MKRN1 (E3 ubiquitin-protein ligase makorin-1), Homo sapiens [Q9UHC7]

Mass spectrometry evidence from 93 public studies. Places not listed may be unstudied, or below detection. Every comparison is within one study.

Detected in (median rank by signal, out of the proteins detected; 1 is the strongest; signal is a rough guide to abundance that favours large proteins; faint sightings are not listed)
* pancreatic cancer cells  no. 2400 of 6300 (1 study)
* ovarian tumor  no. 3600 of 7300 (1 study)
* A375 cells  no. 3800 of 8100 (3 studies, 3400 to 5900)
* K029A cells  no. 3400 of 6300 (1 study)
* HEK293T cells  no. 3900 of 7800 (8 studies, middle half 3300 to 4800)
* LS174T cells  no. 3500 of 6000 (1 study)
* left ventricle  no. 3700 of 6700 (2 studies, 3000 to 4400)
* vertebra bone marrow  no. 3500 of 5400 (1 study)
* H460 cells  no. 3900 of 6500 (1 study)
* Jurkat cells  no. 4200 of 7500 (1 study)
* T-ALL cells  no. 4300 of 7500 (1 study)
* induced neurons  no. 4300 of 7600 (1 study)
* K562 cells  no. 4300 of 7600 (6 studies, 2900 to 5700)
* renal proximal tubular epithelial cells  no. 4000 of 6400 (1 study)
* LS180 cells  no. 5300 of 11000 (1 study)
* renal proximal tubular epithelial cells (Homo sapiens with BK polyomavirus)  no. 4100 of 6400 (1 study)
* H441 cells  no. 4400 of 7600 (1 study)
* SEM cells  no. 4600 of 8100 (1 study)
* SW620 cells  no. 4400 of 7200 (1 study)
* induced pluripotent stem cells  no. 5100 of 9600 (3 studies, 4800 to 5700)
* MM.1S cells  no. 4600 of 7600 (2 studies, 3700 to 5500)
* mammary xenograft tumor (Homo sapiens with Mus musculus)  no. 4800 of 8300 (1 study)
* HMC3 cells  no. 4900 of 8100 (2 studies, 4700 to 5000)
* 1321N1 cells  no. 5600 of 11000 (1 study)
* mesenchymal stem cells  no. 4300 of 6300 (1 study)
* MCF-7 cells  no. 4900 of 8000 (3 studies, 4400 to 5700)
* MDA-MB-468 cells  no. 5200 of 8800 (2 studies, 4500 to 5800)
* colorectal tumor  no. 5600 of 10000 (1 study)
* SH-SY5Y cells  no. 5400 of 9400 (3 studies, 5000 to 6500)
* iPSC-derived cardiomyocytes  no. 5900 of 11000 (1 study)
* BT-20 cells  no. 5100 of 8100 (1 study)
* trophectoderm-like cells  no. 5300 of 8600 (1 study)
* cancer cell lines  no. 4900 of 7300 (1 study)
* PANC-1 cells  no. 5200 of 8400 (1 study)
* NALM-6 cells  no. 5200 of 8100 (1 study)
* prefrontal cortex  no. 5300 of 8500 (1 study)
* A-498 cells  no. 5000 of 7400 (1 study)
* HEK293 cells  no. 5500 of 8900 (4 studies, 4900 to 7500)
* head and neck squamous cell carcinoma tumor  no. 5600 of 9200 (1 study)
* PC-3 cells  no. 5700 of 9000 (1 study)
* 1BR3-hTERT cells  no. 5100 of 7400 (1 study)
* OPM-2 cells  no. 5400 of 8100 (1 study)
* ARPE-19 cells  no. 5500 of 8300 (1 study)
* HEK293 Flp-In cells  no. 5600 of 8400 (1 study)
* embryoid bodies  no. 6000 of 9500 (1 study)
* LP-1 cells  no. 5500 of 8100 (1 study)
* NCI-H929 cells  no. 5700 of 8500 (1 study)
* OCI-Ly1 cells  no. 5500 of 7900 (1 study)
* iPSC-derived macrophages  no. 6000 of 9100 (1 study)
* lymphoma cell lines  no. 6000 of 9100 (1 study)
* HCT116 cells  no. 6200 of 9000 (1 study)
* embryonic stem cells  no. 6300 of 9000 (1 study)
* Huh7 cells  no. 7300 of 11000 (1 study)
* SK-MEL-28 cells  no. 7300 of 11000 (1 study)

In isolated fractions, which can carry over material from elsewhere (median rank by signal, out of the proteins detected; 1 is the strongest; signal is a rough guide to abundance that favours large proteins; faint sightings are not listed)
* HIPEC cells, extracellular vesicles  no. 510 of 2200 (1 study)
* HIPEC cells, extracellular vesicles (Homo sapiens with Human betaherpesvirus 5)  no. 610 of 2300 (1 study)
* HEK293T cells, microsomes  no. 1500 of 5600 (1 study)

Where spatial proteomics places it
* high-density nucleosol, including ribosome  HCC827 cells, MCF7 cells, NCI-H322 cells, U251 cells
* nucleus  U2OS cells, NCI-H1568 cells, NCI-H1975 cells, NCI-H2009 cells

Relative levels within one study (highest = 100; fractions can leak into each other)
* HCC1187 cells 100, HCC1954 cells 70, HCC70 cells 69, MCF7 cells 56, down to HCC1937 cells 43
* SH-4 cells 100, A375 cells 82, SK-MEL-1 cells 74, G-361 cells 71, down to RPMI-7951 cells 49
* fractions of HEK293T cells: microsomes 100, SEC61b-positive ER membrane vesicles 31, whole 20

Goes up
* human acute myeloid leukaemia cells | TGS1 knockdown vs control shRNA | 1.5× (n=3)
* cultured human cells | FBL knockdown vs scrambled control, 96 h | 1.4× (n=3)
* human neural stem cells differentiated in culture for 14 days vs human neural stem cells in culture | 14 days of differentiation (PBS) vs undifferentiated | 3× (n=3)
* FACS-sorted erythroid cells from in vitro differentiation of human CD34+ hematopoietic stem and progenitor cells | orthochromatic stage vs polychromatophilic stage | 2.4× (n=4)
* human HFFF-TERT fibroblasts | MG132 (from 2 h after infection) vs no MG132, in vaccinia virus infection at 12 h | 1.4× (n=3)
* human HT-1080 fibrosarcoma cells | elesclomol with CuCl2 vs vehicle (DMSO) | 1.7× (n=3)
* proliferative early-passage human IMR90 lung fibroblasts | DMAG-17 (3 days) vs untreated | 2.2× (n=3)
* human hiPSC-derived Ngn2-induced neurons vs human hiPSCs | Ngn2-induced neurons (18 days) vs hiPSCs | 2.2× (n=2)
* H9 human embryonic stem cells differentiating into induced neurons by NGN2 induction | day 10 vs day 0 of neuronal differentiation | 1.5× (n=2)
* H9 human embryonic stem cells differentiating into induced neurons by NGN2 induction | day 12 vs day 0 of neuronal differentiation | 1.5× (n=2)
* human induced pluripotent stem cells 201B7 vs human dermal fibroblasts HDF1388 in culture | iPSC 201B7 vs parental dermal fibroblasts | 2.8× (n=3)
* human KOLF2.1J iPSCs differentiated into neurons in culture | day 7 of neuronal differentiation vs undifferentiated iPSCs | 1.9× (n=5)
* human KOLF2.1J iPSCs differentiated into neurons in culture | day 10 of neuronal differentiation vs undifferentiated iPSCs | 1.8× (n=5)
* human KOLF2.1J iPSCs differentiated into neurons in culture | day 14 of neuronal differentiation vs undifferentiated iPSCs | 1.5× (n=5)
* human KOLF2.1J iPSCs differentiated into neurons in culture | day 21 of neuronal differentiation vs undifferentiated iPSCs | 1.9× (n=5)
* human KOLF2.1J iPSCs differentiated into neurons in culture | day 28 of neuronal differentiation vs undifferentiated iPSCs | 1.6× (n=5)
* human K562 leukemia cells | CDS2 knockout vs control sgRNA | 2.1× (n=4)
* human MDA-MB-231 triple-negative breast cancer cells | radioresistant vs parental (radiosensitive) | 2.6× (n=3)
* human OPM2 multiple myeloma cells | 3 nM carfilzomib (16 h) vs DMSO | 1.3× (n=3)
* human PANC-1 pancreatic cancer cells | RMC-7977 (168 h) vs DMSO | 1.8× (n=3)
* human SW620 colorectal adenocarcinoma cells | Pladienolide B (1.5 nM, 48 h) vs untreated | 1.5× (n=3)
* PMA-differentiated human THP-1 macrophages vs human THP-1 cells | PMA-differentiated M0 macrophages vs undifferentiated THP-1 monocytes | 1.6× (n=3)

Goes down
* human ASC/TERT1 adipose-derived mesenchymal stem cells carrying a control shRNA vector | osteogenic induction for 14 days vs growth medium (day 0), control shRNA cells | 1.8× (n=3)
* human HEK293T cells | NDUFB10 knockout vs wild type | 1.5× (n=3)
* human MEL202 uveal melanoma cells with SF3B1 R625G mutation | talazoparib (50 nM, 48 h) vs DMSO | 1.3× (n=3)
* human pancreatic ductal adenocarcinoma cells | sotorasib (5 days) vs DMSO | 2.1× (n=3)
* human pancreatic ductal adenocarcinoma cells | JWJ-01-306 (5 days) vs DMSO | 1.6× (n=3)
* in vitro differentiated human SGBS adipocytes | 10 µM TCBPS vs DMSO (4 days) | 1.9× (n=4)
* PMA-differentiated human THP-1 macrophages | MVA infection (4 h) vs mock-infected (4 h) | 1.8× (n=2)
* PMA-differentiated human THP-1 macrophages | MVA infection (12 h) vs mock-infected (12 h) | 2.1× (n=2)
* PMA-differentiated human THP-1 macrophages | MVA infection with cytosine arabinoside (12 h) vs mock-infected (12 h) | 1.8× (n=2)
* human naive pluripotent stem cells differentiated in 2D culture toward trophectoderm | 2% DMSO vs N2B27 medium without DMSO | 2.3×
* human U251 glioblastoma cells under continuous temozolomide treatment | temozolomide for 6 days vs untreated | 1.6× (n=5)

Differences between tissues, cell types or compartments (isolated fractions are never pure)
* Homo sapiens CD4+ T cells | nucleus vs cytosol, resting cells | 2.2× lower (n=3)
* Homo sapiens CD4+ T cells | membrane/organelle fraction vs cytosol, resting cells | 1.6× lower (n=3)
* human HEK293T cells expressing cleavable epitope-tagged REEP5 | microsomes vs cell lysate | 3.8× higher (n=3)
* human HEK293T cells expressing cleavable epitope-tagged SEC61b | microsomes vs cell lysate | 4.8× higher (n=3)

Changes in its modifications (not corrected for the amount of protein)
* Y309 tyrosine phosphorylation (Q9UHC7): human DOHH2 B-cell lymphoma cells | CSK inhibitor (15 min) vs DMSO | 1.9× higher (n=3)